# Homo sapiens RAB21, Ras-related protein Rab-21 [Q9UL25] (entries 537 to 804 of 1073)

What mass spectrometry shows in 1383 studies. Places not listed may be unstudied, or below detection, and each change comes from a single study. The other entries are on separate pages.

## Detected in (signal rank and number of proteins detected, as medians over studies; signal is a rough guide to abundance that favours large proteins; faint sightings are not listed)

  RC-K8 cells  no. 2200 of 7800 (1 study)
  naive T cells  no. 1800 of 5400 (1 study)
  myoblasts  no. 1300 of 2700 (2 studies, 1200 to 1300)
  OVSAHO cells  no. 1700 of 5000 (1 study)
  C-28/I2 cells  no. 1500 of 3800 (1 study)
  prostate  no. 1200 of 2500 (3 studies, 1000 to 1900)
  Merkel cell carcinoma xenograft tumor (Homo sapiens with Mus musculus)  no. 2500 of 11000 (1 study)
  HFFF-TERT fibroblasts  no. 2000 of 6900 (2 studies, 1500 to 2600)
  HPNE cells  no. 1700 of 4900 (1 study)
  thrombus  no. 1200 of 2300 (1 study)
  premotor cortex  no. 1500 of 3700 (1 study)
  sonicate fluid  no. 1300 of 2700 (1 study)
  MEG-01 cells  no. 2100 of 7300 (2 studies, 1600 to 2600)
  OMM2.5 cells  no. 1400 of 3400 (1 study)
  memory T cells  no. 1800 of 5500 (1 study)
  A549 cells (Homo sapiens with Severe acute respiratory syndrome coronavirus 2)  no. 1600 of 4100 (4 studies, 1300 to 3300)
  THP-1 cells (Homo sapiens with Mycobacterium marinum)  no. 1400 of 3100 (1 study)
  A2780 cells  no. 2100 of 7300 (3 studies, 1500 to 3400)
  adipose-derived stem cells  no. 1400 of 3100 (1 study)
  fibroblastic foci  no. 1100 of 2000 (2 studies, 760 to 1500)
  A549-ACE2 cells (Homo sapiens with Severe acute respiratory syndrome coronavirus 2)  no. 1900 of 5700 (3 studies, 1400 to 3000)
  A549-ACE2 cells  no. 1900 of 5700 (3 studies, 1400 to 3000)
  Patu-T cells  no. 1300 of 2800 (1 study)
  KCNR cells  no. 2300 of 8700 (1 study)
  HBEC3-KT cells  no. 1700 of 4600 (1 study)
  monocyte-derived dendritic cells  no. 1200 of 2100 (1 study)
  pericytes (Homo sapiens with Severe acute respiratory syndrome coronavirus 2)  no. 2000 of 6500 (1 study)
  mesenchymal stem cells  no. 1800 of 5100 (4 studies, 990 to 2500)
  pancreas  no. 1300 of 2600 (5 studies, 1200 to 3500)
  ChiPS4 cells  no. 1600 of 3900 (1 study)
  RKO cells  no. 1800 of 5200 (9 studies, middle half 1600 to 2200)
  LNCaP-abl cells  no. 1100 of 1900 (1 study)
  dorsolateral prefrontal cortex  no. 1400 of 2800 (1 study)
  HGEK-16 gingival keratinocytes (Homo sapiens with Aggregatibacter aphrophilus)  no. 1500 of 3300 (1 study)
  drain fluid  no. 980 of 1500 (1 study)
  786-O cells  no. 1200 of 2200 (1 study)
  A549 cells (Homo sapiens with Simian adenovirus Y25 with Severe acute respiratory syndrome coronavirus 2)  no. 2000 of 6400 (1 study)
  NCI-H838 cells  no. 1400 of 3100 (1 study)
  liver spheroids  no. 2000 of 5900 (1 study)
  brain endothelial cells  no. 2400 of 8500 (1 study)
  SK-N-SH cells (Homo sapiens with Severe acute respiratory syndrome coronavirus 2)  no. 1700 of 4600 (1 study)
  coronary artery smooth muscle cells  no. 1500 of 3600 (2 studies)
  BT-549 cells  no. 2000 of 5900 (4 studies, 620 to 3000)
  nasal mucosa  no. 1600 of 4000 (1 study)
  bile  no. 1200 of 2000 (2 studies, 1100 to 1200)
  bile duct  no. 1700 of 4600 (1 study)
  Ewing sarcoma xenograft tumors (Homo sapiens with Mus musculus)  no. 1900 of 5600 (1 study)
  PL45 cells  no. 1300 of 2500 (1 study)
  aortic endothelial cells  no. 2000 of 6100 (2 studies, 1700 to 2300)
  valve interstitial cells  no. 2200 of 7600 (1 study)
  myotubes  no. 1300 of 2500 (3 studies, 790 to 1300)
  transplanted colon organoids  no. 1800 of 4700 (1 study)
  RPTEC/TERT1 cells  no. 1500 of 3300 (2 studies)
  U2OS cells  no. 1900 of 5400 (17 studies, middle half 1600 to 2100)
  HepAD38 cells  no. 1700 of 4400 (1 study)
  cortical plate  no. 1300 of 2600 (1 study)
  dermal microvascular endothelial cells  no. 2100 of 6700 (2 studies, 1900 to 2300)
  iPSC-derived neural cells  no. 2400 of 8300 (1 study)
  anus  no. 1300 of 2600 (1 study)
  colon submucosa/wall  no. 1400 of 3000 (1 study)
  MDA-MB-468 cells  no. 2000 of 6200 (4 studies, 1500 to 2900)
  MO3.13 cells  no. 1500 of 3200 (1 study)
  C3A cells  no. 1500 of 3400 (1 study)
  lentoid bodies  no. 2400 of 8700 (1 study)
  dermis  no. 1300 of 2500 (2 studies, 820 to 1800)
  hippocampus  no. 1700 of 4100 (4 studies, 1100 to 2400)
  coronary artery endothelial cells  no. 1500 of 3100 (3 studies, 980 to 1500)
  HGEK-16 gingival keratinocytes (Homo sapiens with Aggregatibacter aphrophilus with Aggregatibacter actinomycetemcomitans)  no. 1500 of 3300 (1 study)
  dentate gyrus  no. 1800 of 4900 (1 study)
  RS4;11 cells  no. 2000 of 5800 (1 study)
  epidermis of skin equivalent  no. 1600 of 3700 (1 study)
  WPMY-1 cells  no. 1500 of 3100 (1 study)
  hESC-derived organoids  no. 2200 of 7200 (1 study)
  SET-2 cells  no. 2000 of 5900 (1 study)
  gastric tumor tissue  no. 1000 of 1500 (1 study)
  lung  no. 1500 of 3400 (9 studies, middle half 1300 to 1700)
  CD34+ bone marrow cells  no. 1700 of 4100 (1 study)
  JJN-3 cells  no. 2400 of 8400 (1 study)
  colorectal tumor  no. 1700 of 4000 (5 studies, 1300 to 1800)
  OPM-2 cells  no. 2400 of 8100 (1 study)
  bone marrow mesenchymal progenitor cells  no. 1600 of 3500 (1 study)
  bone marrow reticulocytes  no. 1100 of 1700 (1 study)
  D283 Med cells  no. 2600 of 9600 (1 study)
  MAST109 cells  no. 2500 of 8700 (1 study)
  blood outgrowth endothelial cells  no. 2400 of 8300 (1 study)
  pancreatic tumor epithelium  no. 1500 of 3200 (1 study)
  left atrial appendage  no. 1200 of 2200 (1 study)
  1BR3-hTERT cells  no. 2300 of 7400 (1 study)
  small airway  no. 1400 of 2600 (1 study)
  breast  no. 2100 of 5900 (3 studies, 1200 to 2300)
  ventricular zone  no. 1400 of 2600 (1 study)
  HGEK-16 gingival keratinocytes  no. 1500 of 3100 (1 study)
  EOL-1 cells  no. 2100 of 5900 (1 study)
  cholangiocytes  no. 2300 of 7500 (1 study)
  HPAC cells  no. 1800 of 4300 (2 studies, 1400 to 2100)
  MOLT-4 cells  no. 2000 of 5600 (2 studies, 1800 to 2200)
  mesangial cells  no. 2200 of 6800 (1 study)
  pancreatic stroma  no. 1200 of 2000 (1 study)
  SCaBER cells  no. 2000 of 5400 (1 study)
  NCI-H1568 cells  no. 2300 of 7200 (1 study)
  HFF-1 cells (Homo sapiens with Monkeypox virus)  no. 1500 of 3000 (1 study)
  monocytes  no. 1500 of 3000 (3 studies, 710 to 1800)
  trigeminal ganglion  no. 1300 of 2300 (1 study)
  primary hepatocytes  no. 1900 of 4900 (3 studies, 850 to 2100)
  2102Ep cells  no. 1600 of 3200 (1 study)
  MRC-5 cells (Homo sapiens with Simian adenovirus Y25 with Severe acute respiratory syndrome coronavirus 2)  no. 2100 of 5900 (1 study)
  OCI cells  no. 1500 of 2900 (1 study)
  RPE1 cells  no. 1700 of 3800 (4 studies, 1400 to 2200)
  cervical squamous cell carcinoma cells  no. 2200 of 6300 (1 study)
  tear fluid  no. 1500 of 3100 (3 studies, 1300 to 2000)
  pancreatic duct-like organoids  no. 2000 of 5200 (2 studies, 1600 to 2400)
  N/TERT-1 keratinocytes  no. 2300 of 6900 (1 study)
  skin-derived mast cells  no. 1800 of 4100 (1 study)
  MelJuSo cells  no. 2000 of 5000 (2 studies, 1300 to 2600)
  CD34+ hematopoietic stem/progenitor cells  no. 2300 of 7000 (1 study)
  CD8+ T cell clones  no. 1500 of 2800 (1 study)
  UT-7 cells  no. 2100 of 5900 (1 study)
  HUVEC  no. 2200 of 6500 (5 studies, 1500 to 2800)
  Panc 10.05 cells  no. 2000 of 5500 (1 study)
  NUGC cells  no. 1300 of 2200 (1 study)
  LNCaP AI cells  no. 2300 of 6700 (1 study)
  iPSC-derived podocytes  no. 1600 of 3400 (1 study)
  HFF cells infected with parasites (Toxoplasma gondii with Homo sapiens)  no. 1800 of 4000 (1 study)
  THP-1 macrophages (Homo sapiens with Vaccinia virus)  no. 2400 of 7200 (1 study)
  brain microvascular endothelial cells  no. 1900 of 4900 (5 studies, 1500 to 2100)
  bone marrow leukemic blasts  no. 1300 of 2200 (1 study)
  MEL202 R625G-DEG cells  no. 2500 of 7900 (1 study)
  HPDE cells  no. 1400 of 2500 (1 study)
  neuroepithelial stem cells  no. 1600 of 3200 (1 study)
  activated CD4+ T cells  no. 1600 of 3400 (1 study)
  foreskin fibroblasts  no. 1500 of 3000 (3 studies, 1200 to 3000)
  CHME3 cells  no. 1700 of 3800 (1 study)
  embryonic stem cells  no. 2400 of 7200 (5 studies, 1500 to 4300)
  pancreatic tumor stroma  no. 1200 of 1900 (1 study)
  uterine fluid  no. 1400 of 2400 (1 study)
  sperm  no. 2000 of 5000 (4 studies, 900 to 3500)
  92-1 cells  no. 1500 of 2900 (1 study)
  iPSC-derived midbrain progenitor cells  no. 2300 of 6700 (1 study)
  trophectoderm stem cells  no. 1600 of 3000 (1 study)
  Mast97 cells  no. 2600 of 8700 (1 study)
  adrenal medulla  no. 1400 of 2400 (1 study)
  CFPAC-1 cells  no. 1300 of 2200 (2 studies, 1200 to 1400)
  NCI-H2030 cells  no. 2100 of 5600 (2 studies, 2000 to 2300)
  SD-1 cells  no. 2200 of 5700 (1 study)
  seminal vesicle  no. 1200 of 1800 (1 study)
  1321N1 cells  no. 3000 of 11000 (1 study)
  NIH:OVCAR-3 cells  no. 2000 of 4900 (1 study)
  iPSC-derived endothelial cells  no. 2400 of 6700 (1 study)
  RCC4 cells  no. 2300 of 6300 (1 study)
  KG-1 cells  no. 2200 of 6000 (1 study)
  SK-N-BE(2) cells  no. 2300 of 6600 (2 studies, 2000 to 2700)
  NCH82 cells  no. 1500 of 2600 (1 study)
  OCI-AML2 cells  no. 2100 of 5200 (2 studies, 1600 to 2600)
  internal thoracic artery endothelial cells  no. 1600 of 3000 (1 study)
  hepatocytes  no. 1700 of 3500 (7 studies, 1300 to 2000)
  SW48 cells  no. 1700 of 3400 (1 study)
  IGROV1 cells  no. 2100 of 5200 (1 study)
  kidney endothelial cells  no. 2700 of 8500 (1 study)
  AC16 cells (Homo sapiens with Severe acute respiratory syndrome coronavirus 2)  no. 1900 of 4400 (1 study)
  colon mucosa  no. 1800 of 3700 (4 studies, 1300 to 1800)
  mammary epithelial and breast cancer cell lines  no. 1900 of 4300 (1 study)
  lung endothelial cells  no. 2700 of 8500 (1 study)
  U937 cells  no. 2200 of 5400 (6 studies, 1500 to 2900)
  SK-N-SH cells (Homo sapiens with Japanese encephalitis virus)  no. 1700 of 3200 (1 study)
  kidney tubular epithelial cells  no. 2800 of 9200 (1 study)
  PL-21 cells  no. 2200 of 5700 (1 study)
  Kasumi-1 cells  no. 2000 of 4500 (3 studies, 1800 to 2300)
  SK-N-SH cells (Homo sapiens with West Nile virus)  no. 1700 of 3200 (1 study)
  KG-1a cells  no. 2300 of 6000 (1 study)
  PLB-985 cells  no. 2300 of 5900 (1 study)
  brown adipocytes  no. 1600 of 3100 (1 study)
  VL-17A cells  no. 2300 of 6100 (1 study)
  SK-N-SH cells  no. 1700 of 3300 (1 study)
  colorectal adenoma  no. 2200 of 5200 (2 studies, 1900 to 2400)
  ovarian clear cell carcinoma cells  no. 2300 of 6100 (1 study)
  esophageal epithelium  no. 1500 of 2500 (1 study)
  KM12L4a cells  no. 2200 of 5600 (1 study)
  induced regulatory T cells  no. 1800 of 3500 (1 study)
  Hs 578T cells  no. 2300 of 5600 (2 studies, 1500 to 3000)
  OCI-AML3 cells  no. 2000 of 4300 (3 studies, 1100 to 2200)
  HepaRG cells  no. 1400 of 2200 (2 studies, 1300 to 1500)
  GSC456 glioblastoma stem cells  no. 2500 of 7000 (1 study)
  hepatic progenitor cells  no. 1800 of 3400 (1 study)
  CD3+ T cells  no. 1700 of 3100 (1 study)
  testis  no. 1900 of 3900 (2 studies, 1400 to 2400)
  Hs 766T cells  no. 1600 of 2700 (1 study)
  kidney organoids  no. 1900 of 3800 (2 studies, 1500 to 2300)
  OVCAR-8 cells  no. 2400 of 6300 (2 studies, 1600 to 3300)
  CD4+CCR6+ T cells  no. 2200 of 5000 (1 study)
  tumor-associated macrophages  no. 2100 of 4700 (2 studies, 1800 to 2400)
  UM-UC-3 cells  no. 2000 of 4100 (2 studies, 1300 to 2700)
  K029A cells  no. 2500 of 6600 (1 study)
  HEL cells  no. 2300 of 5500 (1 study)
  SCC13 cells  no. 2100 of 4400 (1 study)
  Burkitt lymphoma tumor  no. 2200 of 4900 (1 study)
  differentiated neurons  no. 1800 of 3200 (1 study)
  metastatic pancreatic ductal adenocarcinoma tumor  no. 2600 of 7000 (1 study)
  SK-MEL-239 cells  no. 2200 of 4700 (1 study)
  hematopoietic stem cells  no. 1900 of 3500 (1 study)
  dermal lymphatic endothelial cells  no. 2200 of 4600 (1 study)
  TEX cells  no. 2600 of 6800 (1 study)
  peripheral blood leukocytes  no. 2000 of 4100 (1 study)
  exocrine pancreas parenchyma  no. 1600 of 2500 (1 study)
  iPS cells  no. 2000 of 3800 (4 studies, 2000 to 2100)
  myocardium  no. 1700 of 2800 (1 study)
  pleura  no. 2400 of 5500 (1 study)
  SUIT-2 cells  no. 1600 of 2500 (1 study)
  SF188 cells  no. 1700 of 2800 (1 study)
  ERα-CALUX cells  no. 2200 of 4700 (1 study)
  hepatocyte spheroids  no. 1800 of 3200 (3 studies, 1300 to 2000)
  AML blasts  no. 2500 of 5800 (2 studies, 1300 to 3600)
  A-498 cells  no. 2400 of 5300 (2 studies, 1300 to 3400)
  UPMD2 cells  no. 1800 of 3200 (1 study)
  iPSC-derived retinal pigment epithelium  no. 2800 of 7600 (1 study)
  KURAMOCHI cells  no. 2300 of 5100 (1 study)
  BeWo b30 cells  no. 2100 of 4000 (1 study)
  Capan-2 cells  no. 2300 of 4900 (1 study)
  OE19 cells  no. 1900 of 3200 (1 study)
  LP-1 cells  no. 3000 of 8100 (1 study)
  Mono-Mac-6 cells  no. 2600 of 6000 (1 study)
  T2 cells  no. 2300 of 4700 (1 study)
  regulatory T cells  no. 1800 of 3100 (1 study)
  OKF6/TERT1 cells  no. 2100 of 4100 (1 study)
  ReN-derived astrocytes  no. 1600 of 2300 (1 study)
  conventional CD4+ T cells  no. 1800 of 3000 (1 study)
  A431/CCKBR cells  no. 2000 of 3500 (1 study)
  HaCaT cells (Homo sapiens with Human alphaherpesvirus 1)  no. 2700 of 6600 (1 study)
  neuroblastoma cells  no. 2100 of 3800 (1 study)
  cytotrophoblast progenitor cells  no. 1800 of 2900 (1 study)
  iPSC-derived cardiomyocyte differentiation culture  no. 2200 of 4400 (1 study)
  cultured breast cell line  no. 2800 of 6900 (1 study)
  BT12 cells  no. 1600 of 2400 (1 study)
  OCI-AML5 cells  no. 2600 of 5900 (1 study)
  embryoid bodies  no. 2900 of 7200 (1 study)
  middle temporal gyrus  no. 2000 of 3200 (1 study)
  motor cortex  no. 1900 of 3000 (1 study)
  stem cell-derived islets  no. 2400 of 4700 (1 study)
  cartilage chondrocytes  no. 1900 of 3100 (1 study)
  WI-38 cells  no. 1700 of 2500 (1 study)
  intestine  no. 1800 of 2600 (1 study)
  SKM-1 cells  no. 2700 of 6000 (1 study)
  sensorimotor cortex  no. 2000 of 3200 (1 study)
  SEM cells  no. 3200 of 8100 (1 study)
  nasal epithelium ALI culture  no. 2300 of 4300 (1 study)
  MM6 cells  no. 2700 of 5900 (1 study)
  brainstem organoids  no. 1900 of 3000 (1 study)
  urothelial cells  no. 3000 of 7500 (1 study)
  osteoblasts  no. 3000 of 7100 (1 study)
  bone marrow mesenchymal stem cells  no. 2600 of 5500 (2 studies, 2000 to 3300)
  3D bone model  no. 2100 of 3300 (1 study)
  U1 cells (Homo sapiens with Human immunodeficiency virus 1)  no. 2800 of 6400 (1 study)
  bronchoalveolar lavage fluid  no. 2400 of 4600 (1 study)
  nasal epithelium ALI culture (Homo sapiens with Severe acute respiratory syndrome coronavirus 2)  no. 2300 of 4300 (1 study)
  cancer cell lines  no. 3000 of 6900 (2 studies, 2100 to 3900)
  mammary xenograft tumor (Homo sapiens with Mus musculus)  no. 3200 of 8100 (1 study)
  H1975 cells  no. 2000 of 3000 (1 study)
  ovarian carcinoma  no. 2400 of 4400 (1 study)
  urothelial cells (Homo sapiens with BK polyomavirus)  no. 3200 of 7500 (1 study)
  osteosarcoma cells  no. 3100 of 7100 (1 study)
  pancreatic neuroendocrine neoplasm  no. 3100 of 7000 (1 study)
  HLE-B3 cells  no. 2500 of 4600 (1 study)
  OCI-Ly1 cells  no. 3300 of 7900 (1 study)
  bone marrow plasma cells  no. 2600 of 4900 (2 studies, 1500 to 3700)
  thymus  no. 2100 of 3100 (1 study)
  SeAx cells  no. 2200 of 3500 (1 study)
  143B cells  no. 2500 of 4500 (1 study)
  renal proximal tubular epithelial cells (Homo sapiens with BK polyomavirus)  no. 3300 of 7500 (1 study)
  TIG-3 cells  no. 3100 of 6700 (1 study)